Proteome changes in immortalized mouse bone marrow-derived macrophages after 8 h of LPS

Immortalized mouse bone marrow-derived macrophages were stimulated with lipopolysaccharide (LPS) from E. coli for 8 hours and compared with untreated cells. LPS is sensed by Toll-like receptor 4, which activates NF-κB and MAP kinases and, through IRF3, induces type I interferon and the genes it controls.

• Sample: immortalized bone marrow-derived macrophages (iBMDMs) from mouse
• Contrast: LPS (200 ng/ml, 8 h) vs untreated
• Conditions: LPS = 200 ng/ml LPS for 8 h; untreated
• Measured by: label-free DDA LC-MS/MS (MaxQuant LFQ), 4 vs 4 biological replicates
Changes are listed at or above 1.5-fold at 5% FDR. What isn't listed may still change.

Of 2968 proteins compared, 28 were higher and 4 lower in “LPS” than in “untreated”.

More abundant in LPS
Symbol	Accession	Factor	Same direction in
Ifi205a	Q8CGE8	22×	4/4
Ifit1	Q64282	12×	4/4
Ifit2	Q64112	10×	4/4
Tgtp1/Tgtp2	Q62293	8.6×	3/3
Cebpd	Q00322	6.8×	4/4
Daxx	O35613	5.3×	3/3
Ifit3	Q64345	4.9×	4/4
Peli1	Q8C669	4.1×	4/4
Cmpk2	Q3U5Q7	3.7×	4/4
Rab11fip1	Q9D620	3.7×	4/4
Cd40	P27512	3.4×	4/4
Acod1	P54987	3.2×	4/4
Icam1	P13597	2.7×	4/4
Sp140	Q6NSQ5	2.6×	4/4
Cebpb	P28033	2.5×	4/4
Sqstm1	Q64337	2.4×	4/4
Cd14	P10810	2.2×	4/4
Isg15	Q64339	2.2×	4/4
Marcksl1	P28667	2.1×	4/4
Isg20	Q9JL16	2.1×	4/4
Lcp2	Q60787	2×	4/4
Sp140l2	Q8C898	2×	4/4
Parp14	Q2EMV9	1.8×	4/4

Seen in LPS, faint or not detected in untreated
Gene	Accession	Replicates detected
Cxcl10	P17515	4/4
Ccl12	Q62401	4/4
Ccl7	Q03366	4/4
Tnfrsf1b	P25119	4/4
Gbp5	Q8CFB4	4/4

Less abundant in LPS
Gene	Accession	Factor	Same direction in
Csf1r	P09581	5.3×	4/4
Plekha2	Q9ERS5	1.7×	4/4
Cst3	P21460	1.7×	4/4
Ctsl	P06797	1.6×	4/4

Interferon-stimulated proteins dominate the increases, including Ifi205a, Ifit1, Ifit2, Ifit3, Isg15, Isg20 and Gbp5, alongside NF-κB targets such as Cd40, Icam1 and the chemokines Cxcl10, Ccl7 and Ccl12, which are detected only after stimulation. Acod1, the enzyme that makes the immunometabolite itaconate, also rises. The M-CSF receptor Csf1r drops sharply, a known consequence of Toll-like receptor signalling in macrophages.